Title: Mus musculus Pak1ip1, p21-activated protein kinase-interacting protein 1 [Q9DCE5]

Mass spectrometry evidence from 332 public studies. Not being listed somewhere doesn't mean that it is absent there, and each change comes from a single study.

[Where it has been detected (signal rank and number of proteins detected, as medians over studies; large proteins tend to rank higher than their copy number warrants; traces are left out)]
• NSC-34 cells — no. 770 of 6300 (1 study)
• B16-F10 cells — no. 880 of 7400 (1 study)
• ML-1 cells — no. 880 of 7000 (1 study)
• N9 microglia — no. 840 of 6300 (1 study)
• pluripotent stem cells — no. 960 of 7000 (1 study)
• blood progenitor cells — no. 1100 of 8300 (1 study)
• spinal cord neural stem cells — no. 960 of 5400 (1 study)
• CGR8 cells — no. 1100 of 6000 (1 study)
• BV-2 cells — no. 1100 of 6200 (3 studies, 460 to 1600)
• gastruloids — no. 1000 of 5000 (1 study)
• E0771 cells — no. 1100 of 6000 (1 study)
• embryonic stem cells — no. 1100 of 4900 (26 studies, middle half 890 to 1400)
• lymph node T cells — no. 1300 of 7000 (1 study)
• hepatoma cells — no. 1500 of 8600 (1 study)
• LLC cells — no. 1200 of 5500 (1 study)
• retinal progenitor cells — no. 1100 of 4700 (1 study)
• tenocytes — no. 1300 of 6200 (1 study)
• preCFU-E bone marrow progenitors — no. 1100 of 4400 (1 study)
• MH22a cells — no. 1300 of 6300 (1 study)
• activated B cells — no. 1500 of 7800 (2 studies)
• T cells — no. 1400 of 6100 (3 studies, 1100 to 1700)
• leukemia stem cells — no. 1400 of 6100 (2 studies, 1200 to 1500)
• T-cell blasts — no. 1100 of 4100 (1 study)
• Th2 cells — no. 1500 of 7200 (2 studies, 1200 to 1900)
• pancreatic cancer organoids — no. 1300 of 5100 (1 study)
• CD4+ T cells — no. 1500 of 6600 (8 studies, middle half 1200 to 1700)
• head — no. 1400 of 5800 (1 study)
• preMegE bone marrow progenitors — no. 1200 of 4200 (1 study)
• small cell lung cancer cells — no. 1400 of 5700 (1 study)
• anterior presomitic mesoderm — no. 1600 of 7500 (1 study)
• CD8+ T cells — no. 1500 of 6700 (12 studies, middle half 1300 to 1700)
• MutuDC cells — no. 1500 of 6400 (1 study)
• posterior presomitic mesoderm — no. 1600 of 7400 (1 study)
• IMG microglial cells — no. 1600 of 7700 (2 studies, 1400 to 1900)
• spermatogonia — no. 1400 of 5900 (2 studies, 1200 to 1600)
• Ba/F3 cells — no. 1300 of 4900 (3 studies, 1100 to 2000)
• embryo — no. 1500 of 5700 (1 study)
• primary myoblasts — no. 1400 of 5000 (2 studies, 1300 to 1400)
• CLU177 cells — no. 1300 of 4100 (1 study)
• activated splenocytes — no. 1400 of 5000 (1 study)
• Y1 cells — no. 1200 of 3400 (1 study)
• somites — no. 1800 of 7500 (1 study)
• spermatocytes — no. 1700 of 7000 (1 study)
• B cells — no. 1600 of 6000 (3 studies, 1400 to 1800)
• MEF cells — no. 1500 of 5100 (1 study)
• kidney medullary cells — no. 1400 of 4200 (1 study)
• naive CD8+ T cells — no. 1500 of 4700 (2 studies, 940 to 2100)
• cytotoxic T cells — no. 1800 of 6600 (5 studies, 1500 to 2000)
• lung adenocarcinoma cells — no. 1700 of 5500 (1 study)
• fibroblasts — no. 1900 of 6400 (2 studies, 1800 to 2000)
• cancer-associated fibroblasts — no. 1800 of 5500 (1 study)
• kidney glomerulus — no. 2300 of 8800 (1 study)
• spleen B cells — no. 1900 of 5900 (2 studies, 1400 to 2300)
• immortalized macrophages — no. 1700 of 4900 (1 study)
• MIN6 cells — no. 2200 of 8300 (1 study)
• KPK cells — no. 1500 of 3700 (1 study)
• immortalized bone marrow-derived macrophages — no. 1800 of 5100 (3 studies, 1600 to 2200)
• B16 cells — no. 1900 of 5600 (1 study)
• cortical neurons (Mus musculus with West Nile virus) — no. 1700 of 4800 (1 study)
• muscle stem cells — no. 1900 of 5900 (2 studies, 1600 to 2200)
• inhibitory forebrain neurons — no. 1500 of 3800 (1 study)
• LSK hematopoietic stem and progenitor cells — no. 990 of 1500 (1 study)
• pre-B cells — no. 1400 of 3100 (1 study)
• embryo head — no. 2200 of 7400 (1 study)
• colon (Mus musculus with Citrobacter rodentium) — no. 1800 of 4700 (1 study)
• mIMCD-3 cells — no. 1800 of 5100 (2 studies, 1300 to 2400)
• muscle satellite cells — no. 1400 of 2700 (1 study)
• KP-1 cells — no. 1600 of 3600 (1 study)
• J774A.1 cells — no. 2100 of 5900 (1 study)
• marginal zone B cells — no. 1900 of 4900 (1 study)
• RAW264.7 cells — no. 2000 of 5300 (3 studies, 1200 to 2700)
• splenic marginal zone B cells — no. 1900 of 4900 (1 study)
• neuroblastoma tumor — no. 2500 of 8200 (2 studies, 2400 to 2600)
• Pfa1 embryonic fibroblasts — no. 1500 of 2800 (1 study)
• Pfa1 cells — no. 1800 of 4100 (1 study)
• testis — no. 2600 of 8400 (3 studies, 2300 to 3100)
• colon epithelial cells — no. 2300 of 6800 (3 studies, 2000 to 3000)
• activated CD4+ T cells — no. 1900 of 4600 (2 studies, 1700 to 2200)
• RAW264.7 cells (Mus musculus with Streptococcus suis) — no. 1500 of 2800 (1 study)
• intestinal organoids — no. 2100 of 5300 (2 studies, 1800 to 2400)
• Hepa 1-6 cells — no. 2200 of 6100 (2 studies, 1800 to 2700)
• embryonic fibroblasts — no. 2300 of 6400 (21 studies, middle half 1500 to 2600)
• colon epithelium (Mus musculus with Citrobacter rodentium) — no. 2300 of 6300 (1 study)
• hematopoietic progenitor cells — no. 2400 of 6600 (1 study)
• forebrain excitatory neurons — no. 2000 of 4700 (1 study)
• bone marrow — no. 2600 of 7600 (2 studies, 1700 to 3500)
• spinal cord stem cell cultures — no. 2100 of 4900 (1 study)
• spinal cord macrophages — no. 2800 of 8400 (1 study)
• lung tumor-derived cells — no. 1400 of 2000 (1 study)
• glomerular endothelial cells — no. 1900 of 4000 (1 study)
• neural stem cells — no. 1900 of 4000 (3 studies, 1500 to 2100)
• microglia — no. 2600 of 7000 (5 studies, 880 to 6500)
• bone marrow pro/pre-B cells — no. 2000 of 4200 (1 study)
• NIH-3T3 cells — no. 2300 of 5300 (6 studies, 1200 to 3600)
• iKras PDAC cells — no. 2200 of 5100 (1 study)
• primary neurons — no. 3000 of 9200 (1 study)
• γδT17 cells — no. 2500 of 6100 (1 study)
• neocortex — no. 2300 of 5100 (1 study)
• spleen — no. 2800 of 7500 (9 studies, middle half 2000 to 3500)
• cortical astrocytes — no. 2600 of 6500 (1 study)
• natural killer cells — no. 2200 of 4600 (2 studies, 1800 to 2600)
• thymus — no. 2900 of 7900 (2 studies)
• hepatocytes — no. 2800 of 7100 (2 studies, 2300 to 3200)
• ovary — no. 2700 of 6900 (2 studies, 2300 to 3200)
• naive CD4+ T cells — no. 1900 of 3500 (2 studies, 1800 to 2100)
• small intestine epithelium — no. 2200 of 4200 (2 studies, 2000 to 2400)
• Neuro-2a cells — no. 2800 of 7200 (2 studies, 2200 to 3500)
• BMA3.1A7 cells — no. 2500 of 5500 (1 study)
• AML cells — no. 2500 of 5600 (1 study)
• jejunum — no. 2500 of 5400 (3 studies, 1700 to 4100)
• pancreatic cancer cells — no. 2900 of 7100 (1 study)
• cortical neurons — no. 2700 of 6200 (4 studies, 2000 to 3700)
• blood basophils — no. 2100 of 3700 (1 study)
• mammary tumor cells — no. 1800 of 2800 (2 studies, 1700 to 2000)
• colon — no. 3300 of 8800 (3 studies, 3300 to 4300)
• NCU10K cells — no. 2100 of 3600 (1 study)
• lineage-negative bone marrow cells — no. 2200 of 4000 (1 study)
• bone marrow-derived macrophages — no. 2800 of 6300 (6 studies, 2000 to 4200)
• liver sinusoidal endothelial cells — no. 3000 of 6500 (1 study)
• blastocyst — no. 2600 of 5100 (2 studies, 1700 to 3600)
• C2C12 cells — no. 2900 of 6100 (2 studies, 2000 to 3800)
• brown adipose tissue — no. 3000 of 6300 (2 studies, 2900 to 3100)
• lens — no. 2100 of 3200 (1 study)
• retina — no. 3200 of 6700 (4 studies, 2400 to 4200)
• Paneth cells — no. 2600 of 4600 (1 study)
• GT1-7 cells — no. 2600 of 4200 (1 study)
• small intestine — no. 3100 of 6000 (2 studies, 3000 to 3100)
• glomeruli — no. 4000 of 9700 (1 study)
• podocytes — no. 3500 of 7400 (1 study)
• Paneth cells (Mus musculus with Salmonella enterica) — no. 2700 of 4600 (1 study)
• liver endothelial cells — no. 2600 of 4100 (1 study)
• bEnd.3 cells — no. 3000 of 5300 (2 studies, 2900 to 3100)
• bone marrow neutrophils — no. 2700 of 4200 (1 study)
• liver — no. 3300 of 6400 (23 studies, middle half 2800 to 4100)
• neural retina — no. 3400 of 6200 (2 studies, 2900 to 3900)
• cultured microglia — no. 3600 of 7000 (1 study)
• skin fibroblasts — no. 3100 of 5400 (1 study)
• AML12 cells — no. 2700 of 4100 (3 studies, 2400 to 2800)
• macrophages — no. 3200 of 5500 (2 studies, 3100 to 3300)
• thoracic aorta — no. 3800 of 7900 (1 study)
• forebrain — no. 3800 of 7600 (1 study)
• paw skin — no. 3800 of 6900 (2 studies, 3300 to 4200)
• lung tumor — no. 3200 of 5000 (2 studies, 2800 to 3600)
• bone marrow inflammatory monocytes — no. 3700 of 6700 (1 study)
• epididymal white adipose tissue — no. 3200 of 4800 (1 study)
• intestine — no. 3100 of 4500 (3 studies, 1800 to 4000)
• cardiac outflow tract — no. 3700 of 6200 (1 study)
• kidney — no. 4000 of 7500 (4 studies, 3700 to 4400)
• round spermatids — no. 3700 of 6100 (2 studies, 3600 to 3700)
• brain — no. 4100 of 7600 (5 studies, 3600 to 6400)
• lung fibroblasts — no. 4000 of 7100 (1 study)
• visceral adipose tissue — no. 4500 of 8700 (1 study)
• blood myeloid cells — no. 3700 of 6000 (1 study)
• preosteoclasts — no. 3600 of 5600 (1 study)
• lung — no. 4500 of 8400 (5 studies, 3600 to 5100)
• cardiomyocytes — no. 3700 of 5500 (1 study)
• LM3 cells — no. 3800 of 5800 (1 study)
• pancreatic epithelial cells — no. 3700 of 5400 (1 study)
• subcutaneous adipose tissue — no. 4700 of 8700 (1 study)
• pelvis — no. 4000 of 6100 (1 study)
• splenic red pulp macrophages — no. 4100 of 6400 (1 study)
• dorsal root ganglion — no. 4900 of 8800 (2 studies, 4400 to 5300)
• pancreas — no. 4500 of 7400 (2 studies)
• striatum — no. 4900 of 8800 (1 study)
• kidney tubules — no. 4300 of 6600 (1 study)
• large intestine — no. 4500 of 7300 (1 study)
• intestinal epithelial cells — no. 4500 of 7300 (1 study)
• stomach — no. 4600 of 7700 (3 studies, 3000 to 4800)
• femur — no. 4200 of 6200 (1 study)
• peritoneal macrophages — no. 4500 of 6800 (1 study)
• brain endothelial cells — no. 4600 of 7200 (1 study)
• hippocampus — no. 4700 of 7300 (1 study)
• adipose tissue — no. 4500 of 6500 (1 study)
• cerebral cortex — no. 4900 of 7700 (2 studies, 4200 to 5600)
• forearm bone — no. 4500 of 6400 (1 study)
• thalamus — no. 5400 of 8800 (1 study)

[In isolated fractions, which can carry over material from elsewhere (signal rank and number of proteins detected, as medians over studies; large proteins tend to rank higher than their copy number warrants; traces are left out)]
• pluripotent stem cells, chromatin — no. 420 of 5600 (1 study)
• embryonic stem cells, chromatin — no. 400 of 3500 (5 studies, 280 to 700)
• embryonic stem cells, nuclear extract — no. 380 of 3200 (2 studies, 350 to 420)
• brain endothelial cells, extracellular vesicles — no. 500 of 4900 (1 study)
• J774 macrophages, light membranes — no. 410 of 3100 (1 study)
• leptotene/zygotene spermatocytes, chromatin — no. 370 of 1700 (1 study)
• embryonic fibroblasts, chromatin gradient fraction 4 — no. 490 of 1900 (1 study)
• embryonic stem cells, nucleus — no. 800 of 4200 (3 studies, 790 to 1100)
• early differentiated embryonic stem cells, chromatin — no. 850 of 4200 (1 study)
• hepatic stellate cells, membranes — no. 920 of 3900 (1 study)
• epiblast stem cells, chromatin — no. 1000 of 4000 (1 study)
• stem cells, chromatin — no. 1100 of 4300 (1 study)
• mesothelial cells, membranes — no. 1300 of 6000 (1 study)
• bone marrow, cytoplasm — no. 1600 of 7300 (1 study)
• brain microvessels, microvascular fragments — no. 2700 of 9100 (1 study)

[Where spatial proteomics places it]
• nucleus — liver, RAW264.7 cells

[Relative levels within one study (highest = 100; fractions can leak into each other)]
• glomerular endothelial cells 100, podocytes 37, mesangial cells 36
• BV-2 cells 100, microglia 47, cultured microglia 17
• kidney 100, liver 75, brain 43

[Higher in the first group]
• activated vs naive — primary B cells from mouse lymph nodes — 2.3-fold (n=3)
• LPS and IL-4 (24 h) vs naive — CD19+ B cells sorted from lymph nodes of adult C57BL/6 mice — 1.6-fold (n=3)
• blastocyst vs full-grown oocyte — blastocysts from C57BL/6J female x PWK/PhJ male mice, cultured in vitro from 8-cell embryos vs full-grown oocytes of C57BL/6J female mice — quantified only in Blastocyst (n=2)
• CRM12 C. rodentium-attached cells (6 dpi) vs uninfected — EpCAM+ colonic epithelial cells sorted from distal colon of C57BL/6 mice — 1.3-fold (n=3)
• ZNG1 mutant vs wild type, both with Beng50 — cultured mouse cells with mutant ZNG1 vs cultured mouse cells with wild-type ZNG1 — 2.2-fold (n=4)
• serum/LIF steady state vs 2iL ground state — mouse E14Tg2a embryonic stem cells — 1.6-fold (n=3)
• Kras G12D induction (doxycycline 24 h) vs uninduced — RNA-crosslinked protein interface fraction (OOPS) of mouse iKras pancreatic ductal adenocarcinoma cells — 1.7-fold (n=6)
• wild-type Citrobacter rodentium infection vs uninfected — intestinal epithelial cells isolated from the colon of mice — 2.4-fold (n=2)
• low arginine vs normal arginine medium, both with DMSO — mouse MBEC4 brain microvascular endothelial cells — 1.6-fold (n=3)
• low arginine vs normal arginine medium, both with GCN2iB — mouse MBEC4 brain microvascular endothelial cells — 1.5-fold (n=3)
• osmotic stress (sucrose 450 mosm/L, 24 h) vs control medium, both Bpgm knockdown — mouse embryonic fibroblast (MEF) cells — 1.8-fold (n=5)
• 24 h activation with anti-CD3/CD28 vs resting, young mice — naive CD4+ T cells purified from spleens of mice — 1.8-fold (n=3)
• cycloheximide vs control — mouse NIH/3T3 fibroblasts — 1.5-fold (n=4)
• Pkp2 conditional knockout vs control — right ventricle of mice — 2.1-fold (n=5)
• IL-1β and IL-23 (psoriatic) vs IL-7 alone (homeostatic) — in vitro-expanded IL-17-producing γδ T cells from mouse lymph nodes — 1.6-fold (n=12)

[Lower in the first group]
• Spg11 knockout vs wild type, both after LPS priming and intracellular LPS — 20,000×g organelle pellet of bone marrow-derived macrophages from mice — 5.1-fold (n=4)
• C. rodentium-attached vs non-attached cells, CRM12 infection at 6 dpi — EpCAM+ colonic epithelial cells sorted from distal colon of C57BL/6 mice — 1.3-fold (n=3)
• 120 h vs 0 h — mouse embryonic stem cell-derived gastruloids — 1.7-fold (n=3)
• 450 mOsm/l medium vs 350 mOsm/l control, both at 37 °C — quiescent primary lung fibroblasts from mice, grown to confluence in culture — 1.3-fold (n=2)
• poly(I:C) (10 µg/ml, 24 h) vs untrained — macrophages differentiated in culture from mouse Hoxb8 progenitors with M-CSF — 1.8-fold (n=4)
• IL-4 vs untreated — cultured primary mouse mast cells — 1.6-fold (n=4)
• tirapazamine-resistant subline (kept in 5 µM tirapazamine) vs parental line — mouse MH22a hepatoma cells — 1.3-fold (n=3)
• E15.5 vs E14 — neocortex lysate of CD-1 mice — 1.5-fold (n=3)
• postnatal day 10 vs day 5 — oocytes isolated from mouse ovaries — 2.3-fold (n=6)

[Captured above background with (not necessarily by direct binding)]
• Klf2 pull-down vs control pull-down — nuclear extracts of mouse embryonic stem cells incubated with beads — 60-fold (n=2, technical repeats)
• TET1 pull-down from wild-type cells vs Tet1 knockout cells — anti-TET1 ChIP-MS pull-downs from mouse embryonic stem cells grown in serum plus LIF — 2.6-fold (n=3)
• SSBP1 antibody vs PABPC1 antibody — antibody-guided proximity-labeling pull-downs from mouse RAW264.7 macrophage cells — 2.6-fold (n=3)

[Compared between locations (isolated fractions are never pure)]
• MoVes vs small EVs — extracellular vesicles from mouse 4T1 breast cancer cells — 5.6-fold lower (n=3)
• nuclear extract vs cytosolic fraction — fractions of E14 mouse embryonic stem cells — 3-fold higher (n=2)
• kidney vs brain — Mus musculus — 2.3-fold higher (n=2)
• kidney vs liver, ZT7 — Mus musculus nuclear extract — 2.5-fold lower (n=3)
• Lgr5-high cells vs Lgr5-low cells — Mus musculus — 1.5-fold higher (n=12)
• liver vs brain — Mus musculus — 1.7-fold higher (n=2)
• mesangial cells vs endothelial cells — Mus musculus — 2.7-fold lower (n=5)
• nucleus vs whole cell input — mouse neural stem cells — 1.6-fold higher (n=4)
• podocytes vs endothelial cells — Mus musculus — 2.8-fold lower (n=5)
• outer nuclear layer vs photoreceptor segments, in control mice — Mus musculus — 1.9-fold higher (n=6)
• TIS vs parental cell lysate — Mus musculus T-cell blasts — quantified only in CD4 T cells (n=3)
• exosomes vs parental cell lysate — Mus musculus T-cell blasts — 4.3-fold lower (n=3)
• exosomes vs parental cell lysate — Mus musculus T-cell blasts — 9.5-fold lower (n=3)

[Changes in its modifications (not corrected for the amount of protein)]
• S361 phosphorylation (Q9DCE5): JAK2 V617F vs wild-type JAK2, both untreated — mouse Ba/F3 pro-B cells expressing JAK2 — 2.7-fold lower (n=4)
• S361 phosphorylation (Q9DCE5): pilocarpine-induced status epilepticus vs mock treatment, both 24 h after, diazepam given to both — hippocampus of adult male C57BL/6N mice — 1.4-fold higher (n=4)
• S361 phosphorylation (Q9DCE5): full-length Fgfr2 overexpression vs GFP — mouse NMuMG mammary epithelial cells stably expressing the indicated construct — 1.6-fold lower (n=4)